Title: ALG10 Dol-P-Glc:Glc(2)Man(9)GlcNAc(2)-PP-Dol alpha-1,2-glucosyltransferase in Homo sapiens [Q5BKT4]

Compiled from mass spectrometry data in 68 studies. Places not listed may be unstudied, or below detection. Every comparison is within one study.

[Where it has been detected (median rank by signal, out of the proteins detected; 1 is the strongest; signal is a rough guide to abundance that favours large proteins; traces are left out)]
• articular chondrocytes | rank 1900 of 7200 (1 study)
• CD4+ T cells | rank 2200 of 7700 (1 study)
• D283 Med cells | rank 2500 of 9600 (1 study)
• H441 cells | rank 2300 of 7600 (1 study)
• cultured cancer cells | rank 2500 of 8300 (1 study)
• sperm | rank 2200 of 6300 (2 studies, 1500 to 2900)
• temporal artery | rank 2200 of 4200 (1 study)
• anterior lens capsule | rank 2600 of 5500 (1 study)
• Calu-3 cells | rank 3200 of 7400 (1 study)
• HT-1080 cells | rank 3700 of 8500 (2 studies, 3200 to 4200)
• mobilized peripheral blood CD34+ cells | rank 3700 of 8300 (1 study)
• pancreatic islets | rank 2800 of 4700 (1 study)
• Calu-3 cells (Homo sapiens with Severe acute respiratory syndrome coronavirus 2) | rank 3100 of 5700 (2 studies, 2600 to 3600)
• occipital artery | rank 2700 of 4200 (1 study)
• U2OS cells | rank 4000 of 9300 (2 studies, 3100 to 4900)
• LNCaP cells | rank 3700 of 7700 (2 studies, 3600 to 3800)
• thoracic aorta | rank 3500 of 6800 (1 study)
• LS174T cells | rank 3300 of 6000 (1 study)
• leukemic stem/progenitor cells | rank 3800 of 7800 (1 study)
• PSN1 cells | rank 4100 of 8900 (1 study)
• Huh7 cells (Homo sapiens with Severe acute respiratory syndrome coronavirus 2) | rank 3900 of 7600 (1 study)
• SW620 cells | rank 3700 of 6800 (3 studies, 3400 to 5000)
• 293T cells | rank 3900 of 7600 (1 study)
• iPSC-derived macrophages | rank 4300 of 9100 (1 study)
• 293T cells (Homo sapiens with Severe acute respiratory syndrome coronavirus 2) | rank 4000 of 7600 (1 study)
• liver | rank 3400 of 5400 (2 studies, 3300 to 3400)
• HT-29 cells | rank 3800 of 6700 (2 studies, 2100 to 5400)
• T-REx-293 cells | rank 4400 of 8900 (1 study)
• HEK293T cells | rank 4500 of 9000 (4 studies, 3100 to 5600)
• HEK293 cells | rank 4300 of 8100 (3 studies, 2700 to 4700)
• HCT116 cells | rank 4700 of 9600 (2 studies, 4200 to 5200)
• HepG2 cells | rank 4300 of 8200 (5 studies, 3000 to 5400)
• midbrain organoids | rank 3800 of 6300 (1 study)
• blood neutrophils | rank 3400 of 5000 (1 study)
• A673 cells | rank 3900 of 6300 (1 study)
• Caco-2 cells (Homo sapiens with Severe acute respiratory syndrome coronavirus 2) | rank 4200 of 7400 (1 study)
• Caco-2 cells | rank 4300 of 7400 (1 study)
• HMy2.C1R cells | rank 4400 of 7700 (1 study)
• MCF7 cells | rank 4800 of 8600 (3 studies, 4400 to 5900)
• prostate cancer cells | rank 5100 of 9600 (1 study)
• A375 cells | rank 4100 of 6100 (1 study)
• proximal tubular epithelial cells | rank 4200 of 6400 (1 study)
• SW480 cells | rank 4400 of 6900 (3 studies, 3700 to 5300)
• K562 cells | rank 4600 of 7500 (4 studies, 3400 to 4700)
• PC-3 cells | rank 4400 of 6900 (3 studies, 2400 to 5000)
• SH-SY5Y cells | rank 5300 of 9500 (2 studies, 4700 to 6000)
• A549 cells | rank 5200 of 8800 (2 studies, 5000 to 5500)
• NCI-H660 cells | rank 5600 of 9500 (1 study)
• N/TERT-1 keratinocytes | rank 4800 of 6900 (1 study)
• Huh7 cells | rank 5600 of 9200 (2 studies, 3800 to 7300)
• osteosarcoma cells | rank 4900 of 7100 (1 study)
• BT-20 cells | rank 5400 of 8100 (1 study)
• SK-MEL-28 cells | rank 6300 of 11000 (1 study)
• KCNR cells | rank 5800 of 8700 (1 study)
• MAST109 cells | rank 6000 of 8700 (1 study)
• 1321N1 cells | rank 7000 of 11000 (1 study)
• LS180 cells | rank 7500 of 11000 (1 study)

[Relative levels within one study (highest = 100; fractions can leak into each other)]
• fractions of MDA-MB-231 cells: motile vesicles 100, large extracellular vesicles 63, blebbisomes 31, small extracellular vesicles 6

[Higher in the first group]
• human 22Rv1 prostate cancer cells vs human RWPE-1 benign prostate epithelial cells; 22Rv1 prostate cancer cells vs benign RWPE-1 cells, both in MEM: 1.7-fold (n=3)
• human HEK293T cells; ATP5PD knockout vs wild type: 1.6-fold (n=3)
• human HT-29 colorectal adenocarcinoma cells; 50 µM mitragynine (24 h) vs DMSO vehicle: 1.5-fold (n=5)
• human LUHMES cells differentiated towards neurons in culture; day 15 of differentiation vs day 0, wild type: 1.9-fold (n=3)
• human MCF7 breast cancer cells; long-term estrogen-deprived (LTED) vs parental, both serum-starved and unstimulated: 2-fold (n=3)

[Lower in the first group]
• human HCC827 lung adenocarcinoma cells; gefitinib-resistant HCC827/GR vs parental HCC827: 1.8-fold (n=3)
• in vitro differentiated human SGBS adipocytes; 10 µM TBBPA vs DMSO (8 days): 2.4-fold (n=4)
• in vitro differentiated human SGBS adipocytes; 10 µM TCBPA vs DMSO (8 days): 2.1-fold (n=4)

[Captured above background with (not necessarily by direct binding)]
• streptavidin pull-downs of biotinylated proteins from human HEK293 T-REx cells expressing miniTurboID-V5; PRICKLE2 miniTurboID vs miniTurboID alone: 4.3-fold (n=5)
• streptavidin pull-downs of biotinylated proteins from human HEK293 T-REx cells expressing miniTurboID-V5; PRICKLE3 miniTurboID vs miniTurboID alone: 3.7-fold (n=5)

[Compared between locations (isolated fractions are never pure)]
• extracellular vesicles from human MDA-MB-231 breast cancer cells; MoVes vs small EVs: 19-fold higher (n=3)